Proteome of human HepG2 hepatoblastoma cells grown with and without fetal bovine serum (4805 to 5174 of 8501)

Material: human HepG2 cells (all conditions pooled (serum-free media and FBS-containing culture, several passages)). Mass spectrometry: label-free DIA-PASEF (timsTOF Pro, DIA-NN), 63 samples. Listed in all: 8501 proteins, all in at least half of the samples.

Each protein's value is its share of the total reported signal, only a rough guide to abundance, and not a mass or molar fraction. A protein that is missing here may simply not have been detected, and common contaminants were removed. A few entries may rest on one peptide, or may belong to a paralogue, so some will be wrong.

rank	gene	name	share (ppm)	seen_in
4805	WDR55	WD repeat-containing protein 55	22	63/63
4806	PDE3B	cGMP-inhibited 3',5'-cyclic phosphodiesterase 3B	22	63/63
4807	SAP30	Histone deacetylase complex subunit SAP30	22	63/63
4808	SCML2	Sex comb on midleg-like protein 2	22	63/63
4809	TK2	Thymidine kinase 2, mitochondrial	22	63/63
4810	LRRC8A	Volume-regulated anion channel subunit LRRC8A	22	63/63
4811	VTI1B	Vesicle transport through interaction with t-SNAREs homolog 1B	22	63/63
4812	NRBF2	Nuclear receptor-binding factor 2	22	63/63
4813	TMEM131	Transmembrane protein 131	22	63/63
4814	NME6	Nucleoside diphosphate kinase 6	22	63/63
4815	ERF	ETS domain-containing transcription factor ERF	22	63/63
4816	SLC2A8	Solute carrier family 2, facilitated glucose transporter member 8	22	63/63
4817	MAPK9	Mitogen-activated protein kinase 9	22	63/63
4818	RSRC1	Serine/Arginine-related protein 53	22	63/63
4819	SRFBP1	Serum response factor-binding protein 1	22	63/63
4820	MORC3	MORC family CW-type zinc finger protein 3	22	63/63
4821	SEMA4C	Semaphorin-4C	22	63/63
4822	APH1A	Gamma-secretase subunit APH-1A	22	63/63
4823	CNTNAP1	Contactin-associated protein 1	22	63/63
4824	PTPN12	Tyrosine-protein phosphatase non-receptor type 12	22	63/63
4825	MAST2	Microtubule-associated serine/threonine-protein kinase 2	22	63/63
4826	NUS1	Dehydrodolichyl diphosphate synthase complex subunit NUS1	22	63/63
4827	MPP1	55 kDa erythrocyte membrane protein	22	63/63
4828	TRIP4	Activating signal cointegrator 1	22	63/63
4829	TOMM40L	Mitochondrial import receptor subunit TOM40B	22	63/63
4830	ARID2	AT-rich interactive domain-containing protein 2	22	63/63
4831	RAB12	Ras-related protein Rab-12	22	63/63
4832	IGDCC3	Immunoglobulin superfamily DCC subclass member 3	22	63/63
4833	CIC	Protein capicua homolog	22	63/63
4834	PALM2AKAP2	PALM2-AKAP2 fusion protein	22	63/63
4835	TRIM41	E3 ubiquitin-protein ligase TRIM41	21	63/63
4836	SLMAP	Sarcolemmal membrane-associated protein	21	63/63
4837	CDC42EP1	Cdc42 effector protein 1	21	63/63
4838	OXNAD1	Oxidoreductase NAD-binding domain-containing protein 1	21	63/63
4839	ZWILCH	Protein zwilch homolog	21	63/63
4840	HOOK3	Protein Hook homolog 3	21	63/63
4841	CYBA	Cytochrome b-245 light chain	21	63/63
4842	N4BP2L2	NEDD4-binding protein 2-like 2	21	61/63
4843	OTULIN	Ubiquitin thioesterase otulin	21	63/63
4844	THTPA	Thiamine-triphosphatase	21	63/63
4845	CUSTOS	Protein CUSTOS	21	63/63
4846	AKAP9	A-kinase anchor protein 9	21	63/63
4847	TMBIM1	Protein lifeguard 3	21	63/63
4848	CNOT11	CCR4-NOT transcription complex subunit 11	21	63/63
4849	MBNL3	Muscleblind-like protein 3	21	63/63
4850	CIAO3	Cytosolic iron-sulfur assembly component 3	21	63/63
4851	PDCD2L	Programmed cell death protein 2-like	21	63/63
4852	CYBC1	Cytochrome b-245 chaperone 1	21	63/63
4853	MEAK7	MTOR-associated protein MEAK7	21	63/63
4854	CLDND1	Claudin domain-containing protein 1	21	63/63
4855	BECN1	Beclin-1	21	63/63
4856	SUMF1	Formylglycine-generating enzyme	21	63/63
4857	MIER1	Mesoderm induction early response protein 1	21	63/63
4858	EGLN1	Egl nine homolog 1	21	63/63
4859	CNNM4	Metal transporter CNNM4	21	63/63
4860	COQ3	Ubiquinone biosynthesis O-methyltransferase, mitochondrial	21	63/63
4861	APOA5	Apolipoprotein A-V	21	63/63
4862	L3HYPDH	Trans-3-hydroxy-L-proline dehydratase	21	63/63
4863	ERRFI1	ERBB receptor feedback inhibitor 1	21	62/63
4864	MED22	Mediator of RNA polymerase II transcription subunit 22	21	63/63
4865	PALS1	Protein PALS1	21	63/63
4866	SLC12A2	Solute carrier family 12 member 2	21	63/63
4867	PLCB1	1-phosphatidylinositol 4,5-bisphosphate phosphodiesterase beta-1	21	63/63
4868	PGM2L1	Glucose 1,6-bisphosphate synthase	21	63/63
4869	TLK2	Serine/threonine-protein kinase tousled-like 2	21	63/63
4870	SH3GLB2	Endophilin-B2	21	63/63
4871	INTS6	Integrator complex subunit 6	21	63/63
4872	HPN	Serine protease hepsin	21	63/63
4873	ZFC3H1	Zinc finger C3H1 domain-containing protein	21	63/63
4874	GPALPP1	GPALPP motifs-containing protein 1	21	63/63
4875	STK38L	Serine/threonine-protein kinase 38-like	21	63/63
4876	REPS1	RalBP1-associated Eps domain-containing protein 1	21	63/63
4877	ALKBH8	tRNA (carboxymethyluridine(34)-5-O)-methyltransferase ALKBH8	21	40/63
4878	GOLPH3L	Golgi phosphoprotein 3-like	21	61/63
4879	PUS7L	Pseudouridylate synthase PUS7L	21	63/63
4880	PRRC2B	Protein PRRC2B	21	63/63
4881	RBPJ	Recombining binding protein suppressor of hairless	21	63/63
4882	CHP1	Calcineurin B homologous protein 1	21	63/63
4883	BHMT	Betaine--homocysteine S-methyltransferase 1	21	63/63
4884	TTC5	Tetratricopeptide repeat protein 5	21	63/63
4885	MED16	Mediator of RNA polymerase II transcription subunit 16	21	63/63
4886	ZMIZ1	Zinc finger MIZ domain-containing protein 1	21	63/63
4887	STAP2	Signal-transducing adaptor protein 2	21	63/63
4888	WAC	WW domain-containing adapter protein with coiled-coil	21	63/63
4889	ARIH2	E3 ubiquitin-protein ligase ARIH2	21	63/63
4890	WASH3P/WASH2P	Putative WAS protein family homolog 3	21	63/63
4891	TSPAN6	Tetraspanin-6	21	63/63
4892	ERGIC2	Endoplasmic reticulum-Golgi intermediate compartment protein 2	21	63/63
4893	SYNE3	Nesprin-3	21	63/63
4894	CARNMT1	Carnosine N-methyltransferase	21	63/63
4895	TSEN54	tRNA-splicing endonuclease subunit Sen54	21	63/63
4896	CEP131	Centrosomal protein of 131 kDa	21	63/63
4897	CXXC1	CXXC-type zinc finger protein 1	21	63/63
4898	TRIOBP	TRIO and F-actin-binding protein	21	63/63
4899	AFF4	AF4/FMR2 family member 4	21	63/63
4900	COX15	Heme A synthase COX15	21	63/63
4901	NMT2	Glycylpeptide N-tetradecanoyltransferase 2	21	63/63
4902	RBM41	RNA-binding protein 41	21	63/63
4903	TXLNG	Gamma-taxilin	21	63/63
4904	BLOC1S1	Biogenesis of lysosome-related organelles complex 1 subunit 1	21	63/63
4905	LRCH1	Leucine-rich repeat and calponin homology domain-containing protein 1	21	63/63
4906	RLN1	Prorelaxin H1	21	33/63
4907	MYO19	Unconventional myosin-XIX	21	63/63
4908	PRIM1	DNA primase small subunit	21	63/63
4909	PLEKHF2	Pleckstrin homology domain-containing family F member 2	21	63/63
4910	ACSM2A	Acyl-coenzyme A synthetase ACSM2A, mitochondrial	21	63/63
4911	LGALS8	Galectin-8	21	63/63
4912	NAXD	ATP-dependent (S)-NAD(P)H-hydrate dehydratase	21	63/63
4913	RAD18	E3 ubiquitin-protein ligase RAD18	21	63/63
4914	CLN8	Protein CLN8	21	63/63
4915	WWC2	Protein WWC2	21	63/63
4916	SMARCAL1	SWI/SNF-related matrix-associated actin-dependent regulator of chromatin subfamily A-like protein 1	21	63/63
4917	RAPH1	Ras-associated and pleckstrin homology domains-containing protein 1	21	63/63
4918	TAF10	Transcription initiation factor TFIID subunit 10	21	63/63
4919	AMFR	E3 ubiquitin-protein ligase AMFR	21	63/63
4920	RSL24D1	Probable ribosome biogenesis protein RLP24	21	63/63
4921	CD7	T-cell antigen CD7	21	63/63
4922	CAMLG	Guided entry of tail-anchored proteins factor CAMLG	21	63/63
4923	PANK2	Pantothenate kinase 2, mitochondrial	21	63/63
4924	HEATR6	HEAT repeat-containing protein 6	21	63/63
4925	ATRAID	All-trans retinoic acid-induced differentiation factor	20	63/63
4926	MFN1	Mitofusin-1	20	63/63
4927	RFX1	MHC class II regulatory factor RFX1	20	63/63
4928	MAFF	Transcription factor MafF	20	63/63
4929	DNAJB14	DnaJ homolog subfamily B member 14	20	63/63
4930	CAMK1	Calcium/calmodulin-dependent protein kinase type 1	20	63/63
4931	PSMC3IP	Homologous-pairing protein 2 homolog	20	62/63
4932	LRCH4	Leucine-rich repeat and calponin homology domain-containing protein 4	20	63/63
4933	LRCH3	DISP complex protein LRCH3	20	63/63
4934	GPATCH11	G patch domain-containing protein 11	20	63/63
4935	FAM171A1	Protein FAM171A1	20	63/63
4936	LPIN2	Phosphatidate phosphatase LPIN2	20	63/63
4937	ZNG1B	Zinc-regulated GTPase metalloprotein activator 1B	20	63/63
4938	RXRB	Retinoic acid receptor RXR-beta	20	63/63
4939	TDRD7	Tudor domain-containing protein 7	20	63/63
4940	NEO1	Neogenin	20	63/63
4941	MTMR2	Phosphatidylinositol-3,5-bisphosphate 3-phosphatase MTMR2	20	63/63
4942	ABCC10	ATP-binding cassette sub-family C member 10	20	63/63
4943	CDCA8	Borealin	20	63/63
4944	THAP12	52 kDa repressor of the inhibitor of the protein kinase	20	63/63
4945	C2CD5	C2 domain-containing protein 5	20	63/63
4946	CCNL2	Cyclin-L2	20	63/63
4947	PANK1	Pantothenate kinase 1	20	63/63
4948	SEPHS2	Selenide, water dikinase 2	20	63/63
4949	KIF21A	Kinesin-like protein KIF21A	20	63/63
4950	MED4	Mediator of RNA polymerase II transcription subunit 4	20	63/63
4951	FHIP2A	FHF complex subunit HOOK interacting protein 2A	20	63/63
4952	FHL3	Four and a half LIM domains protein 3	20	63/63
4953	SLC4A2	Anion exchange protein 2	20	63/63
4954	TEX2	Testis-expressed protein 2	20	63/63
4955	TSC1	Hamartin	20	63/63
4956	XPC	DNA repair protein complementing XP-C cells	20	63/63
4957	USP16	Ubiquitin carboxyl-terminal hydrolase 16	20	63/63
4958	AAGAB	Alpha- and gamma-adaptin-binding protein p34	20	63/63
4959	MRTFB	Myocardin-related transcription factor B	20	63/63
4960	SLC4A7	Sodium bicarbonate cotransporter 3	20	63/63
4961	TRADD	Tumor necrosis factor receptor type 1-associated DEATH domain protein	20	63/63
4962	STEEP1	STING ER exit protein	20	63/63
4963	MED30	Mediator of RNA polymerase II transcription subunit 30	20	63/63
4964	TTC4	Tetratricopeptide repeat protein 4	20	63/63
4965	ARB2A	Cotranscriptional regulator ARB2A	20	63/63
4966	STRADB	STE20-related kinase adapter protein beta	20	62/63
4967	CTU2	Cytoplasmic tRNA 2-thiolation protein 2	20	63/63
4968	PROC	Vitamin K-dependent protein C	20	63/63
4969	DAPK1	Death-associated protein kinase 1	20	63/63
4970	PREPL	Prolyl endopeptidase-like	20	63/63
4971	CCNYL1	Cyclin-Y-like protein 1	20	63/63
4972	PATL1	Protein PAT1 homolog 1	20	63/63
4973	FARP2	FERM, ARHGEF and pleckstrin domain-containing protein 2	20	63/63
4974	SOAT2	Sterol O-acyltransferase 2	20	63/63
4975	COA5	Cytochrome c oxidase assembly factor 5	20	63/63
4976	TRMT61B	tRNA (adenine(58)-N(1))-methyltransferase, mitochondrial	20	63/63
4977	NAA16	N-alpha-acetyltransferase 16, NatA auxiliary subunit	20	63/63
4978	VPS8	Vacuolar protein sorting-associated protein 8 homolog	20	63/63
4979	MECP2	Methyl-CpG-binding protein 2	20	63/63
4980	CHAF1B	Chromatin assembly factor 1 subunit B	20	63/63
4981	NISCH	Nischarin	20	63/63
4982	UBE2C	Ubiquitin-conjugating enzyme E2 C	20	63/63
4983	SLC38A1	Sodium-coupled neutral amino acid symporter 1	20	63/63
4984	RMDN2	Regulator of microtubule dynamics protein 2	20	63/63
4985	RNASEH2B	Ribonuclease H2 subunit B	20	63/63
4986	MTUS1	Microtubule-associated tumor suppressor 1	20	63/63
4987	ATG12	Ubiquitin-like protein ATG12	20	63/63
4988	RNF181	E3 ubiquitin-protein ligase RNF181	20	63/63
4989	KSR1	Kinase suppressor of Ras 1	20	63/63
4990	DCP1B	mRNA-decapping enzyme 1B	20	63/63
4991	MICALL1	MICAL-like protein 1	20	63/63
4992	KEAP1	Kelch-like ECH-associated protein 1	20	63/63
4993	ITFG1	T-cell immunomodulatory protein	20	63/63
4994	ITPR1	Inositol 1,4,5-trisphosphate-gated calcium channel ITPR1	20	63/63
4995	NAA30	N-alpha-acetyltransferase 30	20	63/63
4996	MED24	Mediator of RNA polymerase II transcription subunit 24	20	63/63
4997	ELOA	Elongin-A	20	63/63
4998	BLOC1S4	Biogenesis of lysosome-related organelles complex 1 subunit 4	20	63/63
4999	VMA22	Vacuolar ATPase assembly protein VMA22	20	63/63
5000	TRAPPC5	Trafficking protein particle complex subunit 5	20	63/63
5001	OSBPL2	Oxysterol-binding protein-related protein 2	20	63/63
5002	STARD7	StAR-related lipid transfer protein 7, mitochondrial	20	63/63
5003	EEPD1	Endonuclease/exonuclease/phosphatase family domain-containing protein 1	20	63/63
5004	TMEM51	Transmembrane protein 51	20	63/63
5005	TSEN34	tRNA-splicing endonuclease subunit Sen34	20	63/63
5006	TCIRG1	V-type proton ATPase 116 kDa subunit a 3	20	63/63
5007	JUN	Transcription factor Jun	20	63/63
5008	LRRC8E	Volume-regulated anion channel subunit LRRC8E	20	63/63
5009	TNFAIP3	Tumor necrosis factor alpha-induced protein 3	20	63/63
5010	PLCB3	1-phosphatidylinositol 4,5-bisphosphate phosphodiesterase beta-3	20	63/63
5011	COTL1	Coactosin-like protein	20	63/63
5012	UTP23	rRNA-processing protein UTP23 homolog	20	63/63
5013	NEPRO	Nucleolus and neural progenitor protein	20	63/63
5014	CDYL	Chromodomain Y-like protein	20	63/63
5015	ATP2C1	Calcium-transporting ATPase type 2C member 1	20	63/63
5016	PPP1R14B	Protein phosphatase 1 regulatory subunit 14B	20	63/63
5017	TLE1	Transducin-like enhancer protein 1	20	63/63
5018	SDSL	Serine dehydratase-like	20	63/63
5019	WDR45B	WD repeat domain phosphoinositide-interacting protein 3	20	63/63
5020	FARS2	Phenylalanine--tRNA ligase, mitochondrial	20	63/63
5021	ZCCHC10	Zinc finger CCHC domain-containing protein 10	20	63/63
5022	KHDC4	KH homology domain-containing protein 4	20	63/63
5023	RNF121	E3 ubiquitin ligase RNF121	20	63/63
5024	LYRM1	LYR motif-containing protein 1	20	63/63
5025	KRTCAP2	Dolichyl-diphosphooligosaccharide--protein glycosyltransferase subunit KCP2	20	56/63
5026	SLC43A1	Large neutral amino acids transporter small subunit 3	20	63/63
5027	METTL21A	Protein N-lysine methyltransferase METTL21A	20	63/63
5028	ANAPC2	Anaphase-promoting complex subunit 2	20	63/63
5029	SP1	Transcription factor Sp1	20	63/63
5030	GTF2H3	General transcription factor IIH subunit 3	20	63/63
5031	BAZ2A	Bromodomain adjacent to zinc finger domain protein 2A	20	63/63
5032	CC2D1B	Coiled-coil and C2 domain-containing protein 1B	20	63/63
5033	GINS2	DNA replication complex GINS protein PSF2	20	63/63
5034	ARMC10	Armadillo repeat-containing protein 10	20	63/63
5035	CASP10	Caspase-10	20	63/63
5036	SMAP1	Stromal membrane-associated protein 1	20	63/63
5037	SEC23B	Protein transport protein Sec23B	20	63/63
5038	DOCK4	Dedicator of cytokinesis protein 4	20	63/63
5039	VIM	Vimentin	20	63/63
5040	ZHX2	Zinc fingers and homeoboxes protein 2	20	63/63
5041	THEM4	Acyl-coenzyme A thioesterase THEM4	20	63/63
5042	TRAPPC12	Trafficking protein particle complex subunit 12	20	63/63
5043	ZMYND11	Zinc finger MYND domain-containing protein 11	20	63/63
5044	SIL1	Nucleotide exchange factor SIL1	20	63/63
5045	MEST	Mesoderm-specific transcript homolog protein	20	63/63
5046	WASF3	Actin-binding protein WASF3	20	63/63
5047	ICMT	Protein-S-isoprenylcysteine O-methyltransferase	20	63/63
5048	SP3	Transcription factor Sp3	20	63/63
5049	BRD7	Bromodomain-containing protein 7	20	63/63
5050	ABCC6	ATP-binding cassette sub-family C member 6	20	63/63
5051	RUSF1	RUS family member 1	20	63/63
5052	GPATCH4	G patch domain-containing protein 4	20	63/63
5053	GTPBP8	GTP-binding protein 8	19	63/63
5054	INCENP	Inner centromere protein	19	63/63
5055	ATP5IF1	ATPase inhibitor, mitochondrial	19	57/63
5056	ARHGEF28	Rho guanine nucleotide exchange factor 28	19	63/63
5057	SH3D19	SH3 domain-containing protein 19	19	63/63
5058	PMM1	Phosphomannomutase 1	19	63/63
5059	SMIM12	Small integral membrane protein 12	19	63/63
5060	XPO4	Exportin-4	19	63/63
5061	NOM1	Nucleolar MIF4G domain-containing protein 1	19	63/63
5062	POLR2H	DNA-directed RNA polymerases I, II, and III subunit RPABC3	19	63/63
5063	ZSWIM8	Zinc finger SWIM domain-containing protein 8	19	63/63
5064	SLC41A3	Solute carrier family 41 member 3	19	63/63
5065	NFIL3	Nuclear factor interleukin-3-regulated protein	19	63/63
5066	ACVR1	Activin receptor type-1	19	63/63
5067	GK2	Glycerol kinase 2	19	60/63
5068	NABP1	SOSS complex subunit B2	19	63/63
5069	MPHOSPH8	M-phase phosphoprotein 8	19	63/63
5070	STAM2	Signal transducing adapter molecule 2	19	63/63
5071	SWAP70	Switch-associated protein 70	19	63/63
5072	SPG21	Maspardin	19	63/63
5073	MAEA	E3 ubiquitin-protein transferase MAEA	19	63/63
5074	NFKB2	Nuclear factor NF-kappa-B p100 subunit	19	63/63
5075	LHPP	Phospholysine phosphohistidine inorganic pyrophosphate phosphatase	19	63/63
5076	GNPTAB	N-acetylglucosamine-1-phosphotransferase subunits alpha/beta	19	63/63
5077	INTS14	Integrator complex subunit 14	19	63/63
5078	TRIM56	E3 ubiquitin-protein ligase TRIM56	19	63/63
5079	INPPL1	Phosphatidylinositol 3,4,5-trisphosphate 5-phosphatase 2	19	63/63
5080	CPE	Carboxypeptidase E	19	63/63
5081	ELL	RNA polymerase II elongation factor ELL	19	63/63
5082	STX3	Syntaxin-3	19	63/63
5083	METTL8	tRNA N(3)-cytidine methyltransferase METTL8, mitochondrial	19	63/63
5084	RPL22L1	Ribosomal protein eL22-like	19	63/63
5085	ARL6IP6	ADP-ribosylation factor-like protein 6-interacting protein 6	19	63/63
5086	SLAIN2	SLAIN motif-containing protein 2	19	63/63
5087	TMEM65	Transmembrane protein 65	19	63/63
5088	C11orf68	UPF0696 protein C11orf68	19	63/63
5089	PEX1	Peroxisomal ATPase PEX1	19	63/63
5090	PHKA2	Phosphorylase b kinase regulatory subunit alpha, liver isoform	19	63/63
5091	YRDC	Threonylcarbamoyl-AMP synthase	19	63/63
5092	IRS1	Insulin receptor substrate 1	19	63/63
5093	MOCOS	Molybdenum cofactor sulfurase	19	63/63
5094	PPL	Periplakin	19	63/63
5095	BCAP29	B-cell receptor-associated protein 29	19	63/63
5096	DAAM1	Disheveled-associated activator of morphogenesis 1	19	63/63
5097	DUSP12	Dual specificity protein phosphatase 12	19	63/63
5098	PMF1	Polyamine-modulated factor 1	19	63/63
5099	ACTR1B	Beta-centractin	19	63/63
5100	R3HDM4	R3H domain-containing protein 4	19	62/63
5101	TRIQK	Triple QxxK/R motif-containing protein	19	61/63
5102	WASHC2A	WASH complex subunit 2A	19	63/63
5103	ARVCF	Splicing regulator ARVCF	19	63/63
5104	SERPINA4	Kallistatin	19	63/63
5105	ATP6V0C	V-type proton ATPase 16 kDa proteolipid subunit c	19	63/63
5106	MID1IP1	Mid1-interacting protein 1	19	63/63
5107	EIF4G3	Eukaryotic translation initiation factor 4 gamma 3	19	63/63
5108	FKBP15	FK506-binding protein 15	19	63/63
5109	DNAJC17	DnaJ homolog subfamily C member 17	19	63/63
5110	VWA1	von Willebrand factor A domain-containing protein 1	19	63/63
5111	MIEN1	Migration and invasion enhancer 1	19	63/63
5112	MNAT1	CDK-activating kinase assembly factor MAT1	19	63/63
5113	GPAM	Glycerol-3-phosphate acyltransferase 1, mitochondrial	19	63/63
5114	B3GALT6	Beta-1,3-galactosyltransferase 6	19	63/63
5115	PHKG2	Phosphorylase b kinase gamma catalytic chain, liver/testis isoform	19	63/63
5116	HELLS	Lymphoid-specific helicase	19	63/63
5117	PIH1D1	PIH1 domain-containing protein 1	19	63/63
5118	ABCA1	Phospholipid-transporting ATPase ABCA1	19	63/63
5119	SP140L	Nuclear body protein SP140-like protein	19	63/63
5120	SHARPIN	Sharpin	19	63/63
5121	MT-CO1	Cytochrome c oxidase subunit 1	19	62/63
5122	PPP6R1	Serine/threonine-protein phosphatase 6 regulatory subunit 1	19	63/63
5123	MLXIPL	Carbohydrate-responsive element-binding protein	19	63/63
5124	SHC1	SHC-transforming protein 1	19	63/63
5125	SLC5A9	Sodium/glucose cotransporter 4	19	63/63
5126	TSPAN14	Tetraspanin-14	19	63/63
5127	CARMIL1	F-actin-uncapping protein LRRC16A	19	63/63
5128	NKIRAS1	NF-kappa-B inhibitor-interacting Ras-like protein 1	19	57/63
5129	NEK1	Serine/threonine-protein kinase Nek1	19	63/63
5130	TPST1	Protein-tyrosine sulfotransferase 1	19	63/63
5131	SLCO4C1	Solute carrier organic anion transporter family member 4C1	19	63/63
5132	BAD	Bcl2-associated agonist of cell death	19	61/63
5133	STK11IP	Serine/threonine-protein kinase 11-interacting protein	19	63/63
5134	RIPK2	Receptor-interacting serine/threonine-protein kinase 2	19	63/63
5135	PYURF	Protein preY, mitochondrial	19	63/63
5136	ANAPC10	Anaphase-promoting complex subunit 10	19	63/63
5137	UQCC3	Ubiquinol-cytochrome-c reductase complex assembly factor 3	19	63/63
5138	CCDC90B	Coiled-coil domain-containing protein 90B, mitochondrial	19	63/63
5139	PINX1	PIN2/TERF1-interacting telomerase inhibitor 1	19	63/63
5140	IBTK	Inhibitor of Bruton tyrosine kinase	19	63/63
5141	MCF2L	Guanine nucleotide exchange factor DBS	19	63/63
5142	CALCOCO2	Calcium-binding and coiled-coil domain-containing protein 2	19	63/63
5143	FAM98C	Protein FAM98C	19	63/63
5144	CC2D1A	Coiled-coil and C2 domain-containing protein 1A	19	63/63
5145	LYN	Tyrosine-protein kinase Lyn	19	63/63
5146	DGKK	Diacylglycerol kinase kappa	19	63/63
5147	ERI1	3'-5' exoribonuclease 1	19	63/63
5148	TJAP1	Tight junction-associated protein 1	19	63/63
5149	SNX33	Sorting nexin-33	19	63/63
5150	SDHAF3	Succinate dehydrogenase assembly factor 3, mitochondrial	19	63/63
5151	CENPA	Histone H3-like centromeric protein A	19	63/63
5152	VRK3	Serine/threonine-protein kinase VRK3	19	63/63
5153	NCKIPSD	NCK-interacting protein with SH3 domain	19	63/63
5154	WNK1	Serine/threonine-protein kinase WNK1	19	63/63
5155	ZNF217	Zinc finger protein 217	19	63/63
5156	CMC4	Cx9C motif-containing protein 4	19	63/63
5157	RINT1	RAD50-interacting protein 1	19	63/63
5158	CTDP1	RNA polymerase II subunit A C-terminal domain phosphatase	19	63/63
5159	TPRN	Taperin	19	63/63
5160	AMDHD1	Probable imidazolonepropionase	19	63/63
5161	MTR	Methionine synthase	19	63/63
5162	FEZ2	Fasciculation and elongation protein zeta-2	19	63/63
5163	Q6ZSR9	Uncharacterized protein FLJ45252	19	63/63
5164	UPF3B	Regulator of nonsense transcripts 3B	19	63/63
5165	PARP4	Protein mono-ADP-ribosyltransferase PARP4	19	63/63
5166	MYCBP2	E3 ubiquitin-protein ligase MYCBP2	19	63/63
5167	ERCC5	DNA excision repair protein ERCC-5	19	63/63
5168	ZBTB8OS	Protein archease	19	63/63
5169	UBR3	E3 ubiquitin-protein ligase UBR3	19	63/63
5170	SLC25A30	Kidney mitochondrial carrier protein 1	19	63/63
5171	ZNF629	Zinc finger protein 629	19	63/63
5172	UBE3C	Ubiquitin-protein ligase E3C	19	63/63
5173	CNOT4	CCR4-NOT transcription complex subunit 4	19	63/63
5174	COMMD8	COMM domain-containing protein 8	19	63/63